## PE 14:0_20:3

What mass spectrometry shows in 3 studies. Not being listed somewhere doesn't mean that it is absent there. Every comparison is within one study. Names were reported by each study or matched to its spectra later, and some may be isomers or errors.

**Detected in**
- MCF-7 cells (Homo sapiens)	1 study
- T-47D cells (Homo sapiens)	1 study
- A549 cells (Homo sapiens)	1 study
- bone marrow-derived macrophages (Mus musculus)	1 study

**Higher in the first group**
- TLR9 ligand (48 h) vs untreated — bone marrow-derived macrophages from male C57BL/6J mice — quantified only in TLR9 (n=4)
- TLR2 ligand (48 h) vs untreated — bone marrow-derived macrophages differentiated in culture from C57BL/6J mice — 2.2-fold (n=4)
- TLR7 ligand (48 h) vs untreated — bone marrow-derived macrophages differentiated in culture from C57BL/6J mice — 3.3-fold (n=4)
- TLR9 ligand (48 h) vs untreated — bone marrow-derived macrophages differentiated in culture from C57BL/6J mice — 2.5-fold (n=4)
- palbociclib (200 nM, 7 days) vs DMSO — human MCF-7 breast cancer cells — 1.6-fold (n=4)
- palbociclib (200 nM, 7 days) vs DMSO — human T-47D breast cancer cells — 1.8-fold (n=4)
- giredestrant plus palbociclib (7 days) vs DMSO — human T-47D breast cancer cells — 2.4-fold (n=4)